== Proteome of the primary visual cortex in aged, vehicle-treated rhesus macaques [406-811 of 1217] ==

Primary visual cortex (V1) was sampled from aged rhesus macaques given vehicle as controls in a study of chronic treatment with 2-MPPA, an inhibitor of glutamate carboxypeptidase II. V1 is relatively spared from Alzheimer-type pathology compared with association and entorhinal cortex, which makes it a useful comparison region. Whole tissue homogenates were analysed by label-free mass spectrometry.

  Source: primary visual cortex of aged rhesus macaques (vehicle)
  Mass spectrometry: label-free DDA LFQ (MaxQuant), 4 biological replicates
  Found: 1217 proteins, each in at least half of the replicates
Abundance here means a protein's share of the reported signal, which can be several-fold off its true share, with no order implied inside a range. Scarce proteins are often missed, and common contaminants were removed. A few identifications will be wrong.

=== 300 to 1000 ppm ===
  ACOT7, palmitoyl-CoA hydrolase
  ADD1, Adducin 1
  AKR1A1, Aldo-keto reductase family 1 member A1
  AP2A1, AP-2 complex subunit alpha
  APOE, Apolipoprotein E
  ARF5, ADP-ribosylation factor
  ATP6V1H, V-type proton ATPase subunit H
  BCAN, Brevican core protein
  CAPZB, F-actin-capping protein subunit beta
  CST3, Cystatin-C
  DBI, Acyl-CoA-binding protein
  EEF2, Elongation factor 2
  EIF5A, Eukaryotic translation initiation factor 5A
  FABP3, Fatty acid binding protein 3
  FKBP2, peptidylprolyl isomerase
  FXYD7, FXYD domain-containing ion transport regulator
  GANAB, Neutral alpha-glucosidase AB
  GDA, Guanine deaminase
  GNAI2, Guanine nucleotide-binding protein G(i) subunit alpha-2
  GSTK1, Glutathione S-transferase kappa 1
  HDGFL3, HDGF like 3
  HNRNPH1, Heteroous nuclear ribonucleoprotein H1
  HNRNPL, Heteroous nuclear ribonucleoprotein L
  HNRNPR, Heterogeneous nuclear ribonucleoprotein R isoform 2
  HRAS, small monomeric GTPase
  KCNAB2, Voltage-gated potassium channel subunit beta-1
  LHPP, Phospholysine phosphohistidine inorganic pyrophosphate phosphatase
  LOC710798, Pyruvate kinase
  MAP1LC3B, Microtubule associated protein 1 light chain 3 beta
  MAPRE3, Microtubule-associated protein RP/EB family member 3
  NDUFB8, NADH dehydrogenase [ubiquinone] 1 beta subcomplex subunit 8, mitochondrial
  NDUFS4, NADH dehydrogenase [ubiquinone] iron-sulfur protein 4, mitochondrial
  NRCAM, Neuronal cell adhesion molecule
  PAK1, non-specific serine/threonine protein kinase
  PCBP1, Poly(rC)-binding protein 1
  PEA15, Astrocytic phosphoprotein PEA-15
  PHPT1, 14 kDa phosphohistidine phosphatase
  PPA1, Inorganic pyrophosphatase
  PRKAR2B, Protein kinase cAMP-dependent type II regulatory subunit beta
  PRKCB, Protein kinase C
  PTPA, Serine/threonine-protein phosphatase 2A activator
  PTPRZ1, Receptor-type tyrosine-protein phosphatase zeta
  RAB7A, Ras-related protein Rab-7a
  SEPTIN3, Neuronal-specific septin-3
  SERPINA1, Alpha-1-antitrypsin
  SLC25A10, Mitochondrial dicarboxylate carrier
  STIP1, Stress-induced-phosphoprotein 1
  SYNGR3, Synaptogyrin
  TPT1, Translationally-controlled tumor protein
  XRCC5, X-ray repair cross-complementing protein 5
  XRCC6, X-ray repair cross-complementing protein 6

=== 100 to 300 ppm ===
  AAK1, non-specific serine/threonine protein kinase
  AARS1, Alanine--tRNA ligase
  ABHD10, Palmitoyl-protein thioesterase ABHD10, mitochondrial
  ACAT2, Acetyl-CoA acetyltransferase 2
  ACBD7, Acyl-CoA binding domain containing 7
  ACLY, ATP-citrate synthase
  ACSL6
  ACTN1, Actinin alpha 1
  ACTR1B, Actin related protein 1B
  ACTR2, Actin-related protein 2
  ACTR3, Actin-related protein 3
  ACYP2, Acylphosphatase
  ADAM22, ADAM metallopeptidase domain 22
  ADAM23, ADAM metallopeptidase domain 23
  ADD2, Adducin 2
  ADH5, S-(hydroxymethyl)glutathione dehydrogenase
  ADIRF
  AGK, Acylglycerol kinase, mitochondrial
  AHCY, Adenosylhomocysteinase
  AHSA1, Activator of 90 kDa heat shock protein ATPase homolog 1
  AIFM1, Apoptosis-inducing factor 1, mitochondrial
  AK4, GTP:AMP phosphotransferase AK3, mitochondrial
  AKAP12, A-kinase anchoring protein 12
  AKR1B10
  AKR1D1, Aldo-keto reductase family 1 member D1
  ALDH1A1, aldehyde dehydrogenase (NAD(+))
  ALDH1L1, 10-formyltetrahydrofolate dehydrogenase
  ALDH3A2, Aldehyde dehydrogenase family 3 member A2
  ALDH6A1, Methylmalonate-semialdehyde/malonate-semialdehyde dehydrogenase [acylating], mitochondrial
  ALDH7A1, Alpha-aminoadipic semialdehyde dehydrogenase
  ALDH9A1, 4-trimethylaminobutyraldehyde dehydrogenase
  ANK2, Ankyrin 2
  ANXA7, Annexin
  APEX1, DNA repair nuclease/redox regulator APEX1
  APMAP, Adipocyte plasma membrane-associated protein
  ARL6IP5, PRA1 family protein
  ARL8B, ADP-ribosylation factor-like protein 8B
  ARPC1A
  ARPC2, Actin-related protein 2/3 complex subunit 2
  ARPC3, Actin-related protein 2/3 complex subunit 3
  ATCAY, Caytaxin
  ATL1, Atlastin-1
  ATP2A2, Calcium-transporting ATPase
  ATP2B3, Calcium-transporting ATPase
  ATP5E, ATP synthase F1 subunit epsilon
  ATP6V0A1, V-type proton ATPase subunit a
  ATP6V0D1, V-type proton ATPase subunit
  ATP6V1C1, V-type proton ATPase subunit C
  ATP6V1D, V-type proton ATPase subunit D
  BCAS1, Brain enriched myelin associated protein 1
  BLVRB, Flavin reductase (NADPH)
  BSG, Basigin
  CA1, Carbonic anhydrase 1
  CACYBP, Calcyclin-binding protein
  CADM1, Cell adhesion molecule 1
  CADM4, Cell adhesion molecule 4
  CADPS, Calcium dependent secretion activator
  CAMKV, CaM kinase-like vesicle-associated protein
  CAPN1, Calpain-1 catalytic subunit
  CAPNS1, Calpain small subunit 1
  CAPZA2, F-actin-capping protein subunit alpha
  CCT2, T-complex protein 1 subunit beta
  CCT4, T-complex protein 1 subunit delta
  CCT5, T-complex protein 1 subunit epsilon
  CCT6A, Chaperonin containing TCP1 subunit 6A
  CCT7, T-complex protein 1 subunit eta
  CCT8, T-complex protein 1 subunit theta
  CD200, OX-2 membrane glycoprotein
  CDC37, Hsp90 co-chaperone Cdc37
  CDH2, Cadherin-2
  CDK5, Cyclin-dependent kinase 5
  CDS2, Phosphatidate cytidylyltransferase
  CFL2, Cofilin-2
  CHMP4B, Charged multivesicular body protein 4B
  CLIC4, Chloride intracellular channel protein
  CLU, Clusterin
  CMAS, N-acylneuraminate cytidylyltransferase
  CMPK1, UMP-CMP kinase
  CNTNAP1, Contactin associated protein 1
  COMT, catechol O-methyltransferase
  CORO1A, Coronin
  COTL1, Coactosin-like protein
  COX6B1, Cytochrome c oxidase subunit 6B1
  CPNE6, Copine-6
  CRYM, Ketimine reductase mu-crystallin
  CTBP1, C-terminal-binding protein 1
  CTNNB1, Catenin beta-1
  CTSB, Cathepsin B
  CYB5B, Cytochrome b5 type B
  CYB5R3, NADH-cytochrome b5 reductase
  CYFIP2, Cytoplasmic FMR1-interacting protein
  DCTN1, Dynactin subunit 1
  DCTN2, Dynactin subunit 2
  DDT, D-dopachrome decarboxylase
  DDX39B, Spliceosome RNA helicase DDX39B
  DDX6, Probable ATP-dependent RNA helicase DDX6
  DNM3, Dynamin-3
  DPP6, A-type potassium channel modulatory protein DPP6
  DPYSL4, Dihydropyrimidinase-related protein 4
  DYNC1I1, Cytoplasmic dynein 1 intermediate chain 1
  ECHS1, Enoyl-CoA hydratase, mitochondrial
  ECI1, Enoyl-CoA delta isomerase 1, mitochondrial
  EEF1B2, Elongation factor 1-beta
  EEF1D
  EFHD2, EF-hand domain family member D2
  EHD3, EH domain containing 3
  EIF4B, Eukaryotic translation initiation factor 4B
  ENDOD1, Endonuclease domain containing 1
  ENOPH1, Enolase-phosphatase E1
  EPB41L1, Erythrocyte membrane protein band 4.1 like 1
  EPB41L2, Erythrocyte membrane protein band 4.1 like 2
  EPN1, Epsin 1
  ERP29, Endoplasmic reticulum resident protein 29
  ERP44, Endoplasmic reticulum resident protein 44
  ESD, S-formylglutathione hydrolase
  ETFB, Electron transfer flavoprotein subunit beta
  EZR, Ezrin
  FAHD2A, Fumarylacetoacetate hydrolase domain containing 2A
  FASN, Fatty acid synthase
  FIS1, Mitochondrial fission 1 protein
  FKBP4, peptidylprolyl isomerase
  FN3K, protein-ribulosamine 3-kinase
  FTL, Ferritin
  GABRA1, Gamma-aminobutyric acid receptor subunit alpha-1
  GABRB2, Gamma-aminobutyric acid receptor subunit beta-2
  GARS1, Glycine--tRNA ligase
  GDAP1L1, Ganglioside induced differentiation associated protein 1 like 1
  GET3, Guided entry of tail-anchored proteins factor 3, ATPase
  GJA1, Gap junction protein
  GLO1, Lactoylglutathione lyase
  GLOD4, Glyoxalase domain-containing protein 4
  GMFB, Glia maturation factor
  GNAQ, Guanine nucleotide-binding protein subunit alpha
  GNAS
  GNAZ, Guanine nucleotide-binding protein G(z) subunit alpha
  GNB2, G protein subunit beta 2
  GNG7, Guanine nucleotide-binding protein subunit gamma
  GPD2, Glycerol-3-phosphate dehydrogenase
  GPS1, COP9 signalosome complex subunit 1
  GPX4, Glutathione peroxidase
  GRB2, Growth factor receptor-bound protein 2
  GSR, Glutathione reductase
  GSTT2, glutathione transferase
  HADH, Hydroxyacyl-coenzyme A dehydrogenase, mitochondrial
  HADHA, enoyl-CoA hydratase
  HADHB, Trifunctional enzyme subunit beta, mitochondrial
  HAGH, Hydroxyacylglutathione hydrolase, mitochondrial
  HEBP1, Heme-binding protein 1
  HGS, Hepatocyte growth factor-regulated tyrosine kinase substrate
  HIBADH, 3-hydroxyisobutyrate dehydrogenase
  HINT3, Adenosine 5'-monophosphoramidase HINT3
  HNRNPC, Heterogeneous nuclear ribonucleoproteins C1/C2 isoform a
  HNRNPDL, Heterogeneous nuclear ribonucleoprotein D-like
  HNRNPM, Heterogeneous nuclear ribonucleoprotein M
  HSD17B10, 3-hydroxyacyl-CoA dehydrogenase type-2
  HSPA4, Heat shock 70 kDa protein 4
  HSPA4L, Heat shock 70 kDa protein 4L
  HSPH1, Heat shock protein 105 kDa
  ILF3, Interleukin enhancer binding factor 3
  IMPA1, Inositol-1-monophosphatase
  KCNA2, Potassium voltage-gated channel subfamily A member 2
  KGD4, Alpha-ketoglutarate dehydrogenase subunit 4
  KHSRP, Far upstream element-binding protein 2
  KIAA0513, KIAA0513
  KIF5C, Kinesin-like protein
  KPNB1, Importin subunit beta-1
  KRAS, KRAS proto-onco, GTPase
  LANCL2, LanC-like protein 2
  LETM1, Mitochondrial proton/calcium exchanger protein
  LGALSL, Galectin
  LGI1, Leucine-rich glioma-inactivated protein 1
  LIN7A, Protein lin-7 homolog
  LOC114669847, NADH dehydrogenase [ubiquinone] iron-sulfur protein 5
  LOC114675455, Sidoreflexin
  LOC696692, Transcription elongation factor A protein-like 3
  LOC706480, Nucleosome assembly protein 1-like 1
  LOC709274, Peptidase S1 domain-containing protein
  LOC720791, Ribonuclease inhibitor
  LOC721639, NADH dehydrogenase [ubiquinone] iron-sulfur protein 2, mitochondrial
  LONP1, Lon protease homolog, mitochondrial
  LRPPRC, Leucine-rich PPR motif-containing protein, mitochondrial
  LRRC59, Leucine-rich repeat-containing protein 59
  MAP2K2, Dual specificity mitogen-activated protein kinase kinase 2
  MAP2K4, Dual specificity mitogen-activated protein kinase kinase 4
  MAP4, Microtubule-associated protein
  MAPK10, Stress-activated protein kinase JNK
  MAT2A, S-adenosylmethionine synthase
  ME3, Malic enzyme
  MPC2, Mitochondrial pyruvate carrier
  MPI, Mannose-6-phosphate isomerase
  MPP2, MAGUK p55 scaffold protein 2
  MPST, Sulfurtransferase
  MSN, Moesin
  MTARC2, Mitochondrial amidoxime reducing component 2
  MTCH1, Mitochondrial carrier homolog 1
  MTPN, Myotrophin
  MYH9, Myosin-9
  MYL6, Myosin light polypeptide 6
  NAP1L4, Nucleosome assembly protein 1 like 4
  NAPA, NSF attachment protein alpha
  NAPG, Gamma-soluble NSF attachment protein
  NARS1, Asparagine--tRNA ligase, cytoplasmic
  NAXE, NAD(P)H-hydrate epimerase
  NCALD, Neurocalcin-delta
  NCAM2, Neural cell adhesion molecule 2
  NCEH1, Neutral cholesterol ester hydrolase 1
  NCKAP1, Nck-associated protein 1
  NCL, Nucleolin
  NDRG1, N-myc downstream regulated 1
  NDRG3, NDRG family member 3
  NDRG4, Protein NDRG4
  NDUFB1, NADH dehydrogenase [ubiquinone] 1 beta subcomplex subunit 1
  NDUFB3, NADH dehydrogenase [ubiquinone] 1 beta subcomplex subunit 3
  NDUFB5, NADH dehydrogenase [ubiquinone] 1 beta subcomplex subunit 5, mitochondrial
  NDUFC2, NADH:ubiquinone oxidoreductase subunit C2
  NDUFS2, NADH dehydrogenase [ubiquinone] iron-sulfur protein 2, mitochondrial
  NDUFS7, NADH dehydrogenase [ubiquinone] iron-sulfur protein 7, mitochondrial
  NDUFS8, NADH dehydrogenase [ubiquinone] iron-sulfur protein 8, mitochondrial
  NHERF1, Na(+)/H(+) exchange regulatory cofactor NHE-RF1
  NIPSNAP2, Nipsnap homolog 2
  NIT2, Omega-amidase NIT2
  NSFL1C, NSFL1 cofactor p47
  NTM, Neurotrimin
  NUCKS1, Nuclear casein kinase and cyclin dependent kinase substrate 1
  NUTF2, Nuclear transport factor 2
  OGDHL, 2-oxoglutarate dehydrogenase-like, mitochondrial
  OLA1, Obg-like ATPase 1
  OPCML, Opioid binding protein/cell adhesion molecule like
  OSBPL1A, Oxysterol-binding protein
  OXR1, Oxidation resistance protein 1
  P4HB, Protein disulfide-isomerase
  PADI2, Protein-arginine deiminase
  PAFAH1B1, Platelet-activating factor acetylhydrolase IB subunit alpha
  PAFAH1B3, Platelet-activating factor acetylhydrolase IB subunit alpha1
  PC, Pyruvate carboxylase
  PCBD1, Pterin-4-alpha-carbinolamine dehydratase
  PCBP2, Poly(rC) binding protein 2
  PCP4, Purkinje cell protein 4
  PCYOX1, Prenylcysteine oxidase 1
  PDCD6IP, Programmed cell death 6-interacting protein
  PDHX, Dihydrolipoamide acetyltransferase component of pyruvate dehydrogenase complex
  PDIA6, Protein disulfide-isomerase A6
  PEPD, Xaa-Pro dipeptidase
  PFDN2, Prefoldin subunit 2
  PGD, 6-phosphogluconate dehydrogenase, decarboxylating
  PHB1, Prohibitin
  PHGDH, D-3-phosphoglycerate dehydrogenase
  PIP4K2A, Phosphatidylinositol 5-phosphate 4-kinase type-2 alpha
  PIP4K2B, 1-phosphatidylinositol-5-phosphate 4-kinase
  PIP5K1C, Phosphatidylinositol-4-phosphate 5-kinase type 1 gamma
  PITHD1, PITH domain-containing protein 1
  PITPNA, Phosphatidylinositol transfer protein alpha isoform
  PLIN3, Perilipin
  PMP2, Myelin P2 protein
  PNPO, Pyridoxine-5'-phosphate oxidase
  PPIB, Peptidyl-prolyl cis-trans isomerase
  PPM1H, Protein phosphatase, Mg2+/Mn2+ dependent 1H
  PPME1, Protein phosphatase methylesterase 1
  PPP1CB, Serine/threonine-protein phosphatase
  PPP1R1B, Protein phosphatase 1 regulatory subunit 1B
  PPP1R7, Protein phosphatase 1 regulatory subunit 7
  PPP2CB, Serine/threonine-protein phosphatase
  PPP5C, Serine/threonine-protein phosphatase
  PPT1, Palmitoyl-protein thioesterase 1
  PRKACB, cAMP-dependent protein kinase
  PRKCA, Protein kinase C
  PRKCSH, Glucosidase 2 subunit beta
  PRXL2A, Peroxiredoxin-like 2A
  PSIP1, PC4 and SFRS1-interacting protein
  PSMA1, Proteasome subunit alpha type-1
  PSMA4, Proteasome subunit alpha type
  PSMA5, Proteasome subunit alpha type
  PSMA7, Proteasome subunit alpha type
  PSMB1, Proteasome subunit beta
  PSMB6, Proteasome subunit beta
  PTGDS, Prostaglandin-H2 D-isomerase
  PTGES2, Prostaglandin E synthase 2
  PTGES3, Prostaglandin E synthase 3
  PTGR3, 15-oxoprostaglandin 13-reductase
  RAB1B, small monomeric GTPase
  RAB3C, Ras-related protein Rab-3
  RAB5A, small monomeric GTPase
  RAB5B, small monomeric GTPase
  RAB6A, Ras-related protein Rab-6B
  RAD23B, UV excision repair protein RAD23
  RANBP1, Ran-specific GTPase-activating protein
  RAP1A, small monomeric GTPase
  RAP1GDS1, Rap1 GTPase-GDP dissociation stimulator 1
  RAP2A, Ras-related protein Rap-2
  RGS7, Regulator of G protein signaling 7
  RHOG, Rho-related GTP-binding protein RhoG
  RPH3A, Rabphilin-3A
  RTCB, RNA-splicing ligase RtcB homolog
  S100A6, Protein S100
  SARS1, Serine--tRNA ligase, cytoplasmic
  SCAMP3, Secretory carrier-associated membrane protein
  SDHB, Succinate dehydrogenase [ubiquinone] iron-sulfur subunit, mitochondrial
  SDR39U1, Short chain dehydrogenase/reductase family 39U member 1
  SEC22B, Vesicle-trafficking protein SEC22b
  SEPTIN9, Septin 9
  SFPQ, Splicing factor proline and glutamine rich
  SFXN1, Sidoreflexin
  SGIP1, SH3-containing GRB2-like protein 3-interacting protein 1
  SH3BGRL, SH3 domain-binding glutamic acid-rich-like protein
  SH3GLB2, Endophilin-B2
  SLC24A2, Solute carrier family 24 member 2
  SLC25A11, Mitochondrial 2-oxoglutarate/malate carrier protein
  SLC25A13, Electrogenic aspartate/glutamate antiporter SLC25A13, mitochondrial
  SLC2A3, Solute carrier family 2, facilitated glucose transporter member 3
  SLC44A1, Choline transporter-like protein
  SLC4A10, Anion exchange protein
  SLC6A11, Transporter
  SMAP1, Succinate dehydrogenase complex assembly factor 4
  SNX12, Sorting nexin 12
  SNX3, Sorting nexin-3
  SOD1, Superoxide dismutase [Cu-Zn]
  SPTAN1, Spectrin alpha chain, non-erythrocytic 1
  SPTBN1, Spectrin beta chain
  SSBP1, Single-stranded DNA-binding protein, mitochondrial
  STRAP, Serine-threonine kinase receptor-associated protein
  SUB1, Activated RNA polymerase II transcriptional coactivator p15
  SVIP, Small VCP interacting protein
  SYN3, Synapsin III
  SYNCRIP, Synaptotagmin binding cytoplasmic RNA interacting protein
  TAGLN, Transgelin
  TCEAL5, Transcription elongation factor A like 5
  TCP1, T-complex protein 1 subunit alpha
  TF, Serotransferrin
  TFG, Protein TFG isoform 1
  TLN2, Talin 2
  TMOD2, Tropomodulin 2
  TOLLIP, Toll-interacting protein
  TOM1L2, TOM1-like protein 2 isoform 3
  TOPORS, E3 ubiquitin-protein ligase Topors
  TPD52, Tumor protein D52
  TPP1, Tripeptidyl-peptidase 1
  TPPP3, Tubulin polymerization-promoting protein family member 3
  TRIM72, RNA-binding protein FUS
  TST, Sulfurtransferase
  TTYH1, Protein tweety homolog
  TUBA8, Tubulin alpha chain
  TXNDC17, Thioredoxin domain-containing protein 17
  TXNL1, Thioredoxin-like protein 1
  TXNRD2, thioredoxin-disulfide reductase (NADPH)
  UBE2L3, E2 ubiquitin-conjugating enzyme
  UBE2V2, Ubiquitin conjugating enzyme E2 V2
  UBQLN1, Ubiquilin 1
  UGP2, UTP--glucose-1-phosphate uridylyltransferase
  VAMP1, Vesicle associated membrane protein 1
  VAPA, Vesicle-associated membrane protein-associated protein A
  VAT1, Synaptic vesicle membrane protein VAT-1 homolog
  VPS29, Vacuolar protein sorting-associated protein 29
  VPS35, Vacuolar protein sorting-associated protein 35
  WARS1, Tryptophan--tRNA ligase, cytoplasmic
  ZYX, Zyxin